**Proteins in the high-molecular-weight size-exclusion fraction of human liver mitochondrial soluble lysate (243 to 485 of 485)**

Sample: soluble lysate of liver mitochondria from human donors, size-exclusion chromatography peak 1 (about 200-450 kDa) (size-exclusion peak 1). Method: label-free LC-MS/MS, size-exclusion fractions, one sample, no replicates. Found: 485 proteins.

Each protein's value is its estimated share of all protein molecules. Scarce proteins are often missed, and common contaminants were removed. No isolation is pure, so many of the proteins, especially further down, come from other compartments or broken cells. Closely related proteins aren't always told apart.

rank,gene_name,protein_id,protein_name,abundance (ppm)
243,HMGCL,P35914,"Hydroxymethylglutaryl-CoA lyase, mitochondrial",100
244,GLUD2,P49448,"Glutamate dehydrogenase 2, mitochondrial",100
245,RPL10A,P62906,Large ribosomal subunit protein uL1,100
246,ILF2,Q12905,Interleukin enhancer-binding factor 2,100
247,MUSTN1,Q8IVN3,Musculoskeletal embryonic nuclear protein 1,99
248,TXNRD2,Q9NNW7,"Thioredoxin reductase 2, mitochondrial",99
249,TPSAB1/TPSB2,Q15661,Tryptase alpha/beta-1,97
250,COL18A1,P39060,Collagen alpha-1(XVIII) chain,94
251,SARDH,Q9UL12,"Sarcosine dehydrogenase, mitochondrial",94
252,PSMA1,P25786,Proteasome subunit alpha type-1,92
253,GOT1,P17174,"Aspartate aminotransferase, cytoplasmic",91
254,ACTC1/ACTG2/ACTA1/…,P68032,"Actin, alpha cardiac muscle 1",91
255,PDHA1,P08559,"Pyruvate dehydrogenase E1 component subunit alpha, somatic form, mitochondrial",90
256,CLU,P10909,Clusterin,90
257,YWHAG,P61981,14-3-3 protein gamma,88
258,EXOSC4,Q9NPD3,Exosome complex component RRP41,86
259,CAMK2D,A0A8V8TN88,Calcium/calmodulin-dependent protein kinase type II subunit delta,85
260,SUCLG2,Q96I99,"Succinate--CoA ligase [GDP-forming] subunit beta, mitochondrial",84
261,LONP1,P36776,"Lon protease homolog, mitochondrial",82
262,RAE1,P78406,mRNA export factor RAE1,82
263,EEF1G,P26641,Elongation factor 1-gamma,82
264,TIMM8A,O60220,Mitochondrial import inner membrane translocase subunit Tim8 A,82
265,CPT2,P23786,"Carnitine O-palmitoyltransferase 2, mitochondrial",81
266,PKLR,P30613,Pyruvate kinase PKLR,81
267,ETFA,P13804,"Electron transfer flavoprotein subunit alpha, mitochondrial",81
268,FBP1,P09467,"Fructose-1,6-bisphosphatase 1",79
269,PML,P29590,Protein PML,78
270,NAP1L1,P55209,Nucleosome assembly protein 1-like 1,77
271,CS,O75390,"Citrate synthase, mitochondrial",77
272,PDIA6,Q15084,Protein disulfide-isomerase A6,76
273,EXOSC9,Q06265,Exosome complex component RRP45,76
274,NOP56,O00567,Nucleolar protein 56,76
275,NOP58,Q9Y2X3,Nucleolar protein 58,76
276,ILF3,Q12906,Interleukin enhancer-binding factor 3,75
277,DLST,P36957,"Dihydrolipoyllysine-residue succinyltransferase component of 2-oxoglutarate dehydrogenase complex, mitochondrial",74
278,LRRFIP2,Q9Y608,Leucine-rich repeat flightless-interacting protein 2,74
279,EEF1D,P29692,Elongation factor 1-delta,74
280,YWHAB,P31946,14-3-3 protein beta/alpha,73
281,OXCT1,P55809,"Succinyl-CoA:3-ketoacid coenzyme A transferase 1, mitochondrial",73
282,ACLY,P53396,ATP-citrate synthase,73
283,PRMT5,O14744,Protein arginine N-methyltransferase 5,72
284,UBA1,P22314,Ubiquitin-like modifier-activating enzyme 1,72
285,TKT,P29401,Transketolase,70
286,USO1,O60763,General vesicular transport factor p115,69
287,COPE,O14579,Coatomer subunit epsilon,69
288,ME2,P23368,"NAD-dependent malic enzyme, mitochondrial",69
289,VAT1,Q99536,Synaptic vesicle membrane protein VAT-1 homolog,68
290,TGM2,P21980,Protein-glutamine gamma-glutamyltransferase 2,68
291,UFL1,O94874,E3 UFM1-protein ligase 1,67
292,HABP2,Q14520,Factor VII-activating protease,67
293,EIF3G,O75821,Eukaryotic translation initiation factor 3 subunit G,66
294,IQGAP2,Q13576,Ras GTPase-activating-like protein IQGAP2,66
295,DYNLL1/DYNLL2,P63167,"Dynein light chain 1, cytoplasmic",65
296,EMILIN1,Q9Y6C2,EMILIN-1,63
297,GFER,P55789,FAD-linked sulfhydryl oxidase ALR,63
298,CTSC,P53634,Dipeptidyl peptidase 1,62
299,NAGLU,P54802,Alpha-N-acetylglucosaminidase,61
300,ACAA1,P09110,"3-ketoacyl-CoA thiolase, peroxisomal",61
301,SPTBN1,Q01082,"Spectrin beta chain, non-erythrocytic 1",61
302,JUP,P14923,Junction plakoglobin,59
303,MAT2B,Q9NZL9,Methionine adenosyltransferase 2 subunit beta,59
304,HGD,Q93099,"Homogentisate 1,2-dioxygenase",58
305,ACOX2,Q99424,Peroxisomal acyl-coenzyme A oxidase 2,58
306,LDHA,P00338,L-lactate dehydrogenase A chain,58
307,NUP62,P37198,Nuclear pore glycoprotein p62,56
308,DPYS,Q14117,Dihydropyrimidinase,55
309,SEPTIN11,Q9NVA2,Septin-11,54
310,ACAD9,Q9H845,"Complex I assembly factor ACAD9, mitochondrial",53
311,TUFM,P49411,"Elongation factor Tu, mitochondrial",52
312,DHX9,Q08211,ATP-dependent RNA helicase A,51
313,DDB1,Q16531,DNA damage-binding protein 1,51
314,XRCC6,P12956,X-ray repair cross-complementing protein 6,51
315,RPL8,P62917,Large ribosomal subunit protein uL2,50
316,BDH2,Q9BUT1,Dehydrogenase/reductase SDR family member 6,49
317,ARPC1B,O15143,Actin-related protein 2/3 complex subunit 1B,49
318,MRPS22,P82650,Small ribosomal subunit protein mS22,49
319,DBT,P11182,"Lipoamide acyltransferase component of branched-chain alpha-keto acid dehydrogenase complex, mitochondrial",48
320,QPRT,Q15274,Nicotinate-nucleotide pyrophosphorylase [carboxylating],47
321,MPRIP,Q6WCQ1,Myosin phosphatase Rho-interacting protein,46
322,ADH1C,P00326,Alcohol dehydrogenase 1C,46
323,TF,P02787,Serotransferrin,45
324,GSN,P06396,Gelsolin,45
325,IARS2,Q9NSE4,"Isoleucine--tRNA ligase, mitochondrial",44
326,YWHAH,Q04917,14-3-3 protein eta,43
327,TXN,P10599,Thioredoxin,43
328,OGDH,Q02218,2-oxoglutarate dehydrogenase complex component E1,42
329,SULT1A1/SULT1A2/SULT1A4,P50225,Sulfotransferase 1A1,42
330,ACO2,Q99798,"Aconitate hydratase, mitochondrial",41
331,SEC31A,O94979,Protein transport protein Sec31A,40
332,GSR,P00390,"Glutathione reductase, mitochondrial",40
333,PGD,P52209,"6-phosphogluconate dehydrogenase, decarboxylating",39
334,ACSM2A,Q08AH3,"Acyl-coenzyme A synthetase ACSM2A, mitochondrial",39
335,HIP1,O00291,Huntingtin-interacting protein 1,38
336,RPS21,P63220,Small ribosomal subunit protein eS21,38
337,AK4,P27144,"Adenylate kinase 4, mitochondrial",36
338,DNPEP,Q9ULA0,Aspartyl aminopeptidase,36
339,RRS1,Q15050,Ribosome biogenesis regulatory protein homolog,36
340,EIF3B,P55884,Eukaryotic translation initiation factor 3 subunit B,35
341,UGGT1,Q9NYU2,UDP-glucose:glycoprotein glucosyltransferase 1,34
342,SYNE3,Q6ZMZ3,Nesprin-3,33
343,ETFDH,Q16134,"Electron transfer flavoprotein-ubiquinone oxidoreductase, mitochondrial",33
344,CBR4,Q8N4T8,3-oxoacyl-[acyl-carrier-protein] reductase,32
345,DCAF8,Q5TAQ9,DDB1- and CUL4-associated factor 8,32
346,OAT,P04181,"Ornithine aminotransferase, mitochondrial",32
347,HAGH,Q16775,"Hydroxyacylglutathione hydrolase, mitochondrial",32
348,ACOX3,O15254,Peroxisomal acyl-coenzyme A oxidase 3,32
349,FUCA1,P04066,Tissue alpha-L-fucosidase,32
350,KPNB1,Q14974,Importin subunit beta-1,31
351,SPTAN1,Q13813,"Spectrin alpha chain, non-erythrocytic 1",30
352,CGN,Q9P2M7,Cingulin,30
353,EPS15L1,Q9UBC2,Epidermal growth factor receptor substrate 15-like 1,30
354,RPSA/RPSA2,P08865,Small ribosomal subunit protein uS2,29
355,HDHD5,Q9BXW7,Haloacid dehalogenase-like hydrolase domain-containing 5,28
356,BHMT2,Q9H2M3,S-methylmethionine--homocysteine S-methyltransferase BHMT2,27
357,PA2G4,Q9UQ80,Proliferation-associated protein 2G4,26
358,PABPC1,P11940,Polyadenylate-binding protein 1,26
359,FN1,P02751,Fibronectin,25
360,ME1,P48163,NADP-dependent malic enzyme,25
361,ANXA6,P08133,Annexin A6,25
362,CTSA,P10619,Lysosomal protective protein,25
363,MBL2,P11226,Mannose-binding protein C,25
364,ETHE1,O95571,"Persulfide dioxygenase ETHE1, mitochondrial",24
365,MDH1,P40925,"Malate dehydrogenase, cytoplasmic",24
366,ACADL,P28330,"Long-chain specific acyl-CoA dehydrogenase, mitochondrial",24
367,HSDL2,Q6YN16,Hydroxysteroid dehydrogenase-like protein 2,24
368,SARS2,Q9NP81,"Serine--tRNA ligase, mitochondrial",24
369,CDK5RAP3,Q96JB5,CDK5 regulatory subunit-associated protein 3,23
370,ACSM2B,Q68CK6,"Acyl-coenzyme A synthetase ACSM2B, mitochondrial",23
371,MRPS34,P82930,Small ribosomal subunit protein mS34,23
372,GPI,P06744,Glucose-6-phosphate isomerase,23
373,AGRN,O00468,Agrin,23
374,CBS,P35520,Cystathionine beta-synthase,23
375,MRPS18B,Q9Y676,Small ribosomal subunit protein mS40,23
376,HEXB,P07686,Beta-hexosaminidase subunit beta,22
377,A2M,P01023,Alpha-2-macroglobulin,22
378,HPX,P02790,Hemopexin,22
379,COQ8A,Q8NI60,"Atypical kinase COQ8A, mitochondrial",22
380,MTTP,P55157,Microsomal triglyceride transfer protein large subunit,22
381,AK2,P54819,"Adenylate kinase 2, mitochondrial",22
382,PCBP1,Q15365,Poly(rC)-binding protein 1,22
383,CRYZ,Q08257,Quinone oxidoreductase,22
384,KTN1,Q86UP2,Kinectin,21
385,MRC1,P22897,Macrophage mannose receptor 1,21
386,NUP93,Q8N1F7,Nuclear pore complex protein Nup93,21
387,HK1,P19367,Hexokinase-1,21
388,AFDN,P55196,Afadin,21
389,FBXO2,Q9UK22,F-box only protein 2,20
390,AP2B1/AP1B1,P63010,AP-2 complex subunit beta,20
391,FBL,P22087,rRNA 2'-O-methyltransferase fibrillarin,20
392,PRKAR2A,P13861,cAMP-dependent protein kinase type II-alpha regulatory subunit,20
393,EIF3D,O15371,Eukaryotic translation initiation factor 3 subunit D,20
394,SUOX,P51687,"Sulfite oxidase, mitochondrial",19
395,SMARCC1,Q92922,SWI/SNF complex subunit SMARCC1,19
396,FBLN2,P98095,Fibulin-2,19
397,GCAT,O75600,"2-amino-3-ketobutyrate coenzyme A ligase, mitochondrial",19
398,GATD3,P0DPI2,"Glutamine amidotransferase-like class 1 domain-containing protein 3, mitochondrial",19
399,SERPINA1,P01009,Alpha-1-antitrypsin,19
400,AGL,P35573,Glycogen debranching enzyme,18
401,CDH1/CDH3,P12830,Cadherin-1,18
402,NUP58,Q9BVL2,Nucleoporin p58/p45,18
403,HYOU1,Q9Y4L1,Hypoxia up-regulated protein 1,18
404,PHGDH,O43175,D-3-phosphoglycerate dehydrogenase,18
405,PDIA3,P30101,Protein disulfide-isomerase A3,17
406,AMBP,P02760,Protein AMBP,17
407,CMAS,Q8NFW8,N-acylneuraminate cytidylyltransferase,16
408,HACL1,Q9UJ83,2-hydroxyacyl-CoA lyase 1,16
409,GSTO1,P78417,Glutathione S-transferase omega-1,16
410,PAH,P00439,Phenylalanine-4-hydroxylase,16
411,NCL,P19338,Nucleolin,16
412,GLA,P06280,Alpha-galactosidase A,16
413,XPNPEP3,Q9NQH7,Xaa-Pro aminopeptidase 3,16
414,CKMT1A,P12532,"Creatine kinase U-type, mitochondrial",16
415,CHDH,Q8NE62,"Choline dehydrogenase, mitochondrial",16
416,COQ6,Q9Y2Z9,"Ubiquinone biosynthesis monooxygenase COQ6, mitochondrial",15
417,SFPQ,P23246,"Splicing factor, proline- and glutamine-rich",15
418,AK3,Q9UIJ7,"GTP:AMP phosphotransferase AK3, mitochondrial",15
419,PSAT1,Q9Y617,Phosphoserine aminotransferase,15
420,PNPT1,Q8TCS8,"Polyribonucleotide nucleotidyltransferase 1, mitochondrial",14
421,EIF3A,Q14152,Eukaryotic translation initiation factor 3 subunit A,14
422,KANK3,Q6NY19,KN motif and ankyrin repeat domain-containing protein 3,14
423,SEC16A,O15027,Protein transport protein Sec16A,14
424,CAPZB,P47756,F-actin-capping protein subunit beta,14
425,HNRNPUL2,Q1KMD3,Heterogeneous nuclear ribonucleoprotein U-like protein 2,14
426,TRAP1,Q12931,"Heat shock protein 75 kDa, mitochondrial",13
427,PSMB1,P20618,Proteasome subunit beta type-1,13
428,ESYT1,Q9BSJ8,Extended synaptotagmin-1,13
429,ANPEP,P15144,Aminopeptidase N,13
430,OGDHL,Q9ULD0,"2-oxoglutarate dehydrogenase-like, mitochondrial",13
431,PTPRF,P10586,Receptor-type tyrosine-protein phosphatase F,13
432,ECI1,P42126,"Enoyl-CoA delta isomerase 1, mitochondrial",13
433,ATP6V1B2/ATP6V1B1,P21281,"V-type proton ATPase subunit B, brain isoform",13
434,GDI1,P31150,Rab GDP dissociation inhibitor alpha,13
435,ASS1,P00966,Argininosuccinate synthase,12
436,NDUFS1,P28331,"NADH-ubiquinone oxidoreductase 75 kDa subunit, mitochondrial",12
437,GGH,Q92820,Gamma-glutamyl hydrolase,12
438,MTHFD1,P11586,"C-1-tetrahydrofolate synthase, cytoplasmic",11
439,ESD,P10768,S-formylglutathione hydrolase,11
440,MSN,P26038,Moesin,11
441,HNRNPK,P61978,Heterogeneous nuclear ribonucleoprotein K,11
442,TPR,P12270,Nucleoprotein TPR,11
443,CGNL1,Q0VF96,Cingulin-like protein 1,11
444,NFS1,Q9Y697,Cysteine desulfurase,11
445,GOLGA5,Q8TBA6,Golgin subfamily A member 5,10
446,C1R,P00736,Complement C1r subcomponent,10
447,NUP205,Q92621,Nuclear pore complex protein Nup205,10
448,EPHX2,P34913,Bifunctional epoxide hydrolase 2,10
449,PMPCA,Q10713,Mitochondrial-processing peptidase subunit alpha,9.9
450,THNSL1,Q8IYQ7,Threonine synthase-like 1,9.3
451,SYNE2,Q8WXH0,Nesprin-2,9.2
452,ACSM5,Q6NUN0,"Acyl-coenzyme A synthetase ACSM5, mitochondrial",8.8
453,SUCLA2,Q9P2R7,"Succinate--CoA ligase [ADP-forming] subunit beta, mitochondrial",8.5
454,PBLD,P30039,Phenazine biosynthesis-like domain-containing protein,8.3
455,C3,P01024,Complement C3,8.1
456,EEF2,P13639,Elongation factor 2,8
457,ITGA1,P56199,Integrin alpha-1,7.2
458,COPG1,Q9Y678,Coatomer subunit gamma-1,7
459,LAMA5,O15230,Laminin subunit alpha-5,6.9
460,DAG1,Q14118,Dystroglycan 1,6.8
461,KARS1,Q15046,Lysine--tRNA ligase,6.8
462,SND1,Q7KZF4,Staphylococcal nuclease domain-containing protein 1,6.6
463,RAI14,Q9P0K7,Ankycorbin,6.6
464,ACSM3,Q53FZ2,"Acyl-coenzyme A synthetase ACSM3, mitochondrial",6.4
465,SF3B3,Q15393,Splicing factor 3B subunit 3,6.1
466,HIP1R,O75146,Huntingtin-interacting protein 1-related protein,5.9
467,TOMM70,O94826,Mitochondrial import receptor subunit TOM70,4.9
468,PDHX,O00330,"Pyruvate dehydrogenase protein X component, mitochondrial",4.8
469,XPO7,Q9UIA9,Exportin-7,4.7
470,EPPK1,P58107,Epiplakin,4.5
471,NES,P48681,Nestin,4.1
472,DSG2,Q14126,Desmoglein-2,4.1
473,DCTN1,Q14203,Dynactin subunit 1,4.1
474,LRP1,Q07954,Prolow-density lipoprotein receptor-related protein 1,3.6
475,PDIA4,P13667,Protein disulfide-isomerase A4,3.5
476,C4A/C4B,P0C0L4,Complement C4-A,3.4
477,IDH1,O75874,Isocitrate dehydrogenase [NADP] cytoplasmic,2.6
478,SRCIN1,Q9C0H9,SRC kinase signaling inhibitor 1,2.5
479,GOLGB1,Q14789,Golgin subfamily B member 1,2.3
480,UTRN,P46939,Utrophin,1.9
481,LTBP1,Q14766,Latent-transforming growth factor beta-binding protein 1,1.9
482,PLXND1,Q9Y4D7,Plexin-D1,1.2
483,DSP,P15924,Desmoplakin,1.1
484,TLN2,Q9Y4G6,Talin-2,0.9
485,PI4KA,P42356,Phosphatidylinositol 4-kinase alpha,0.41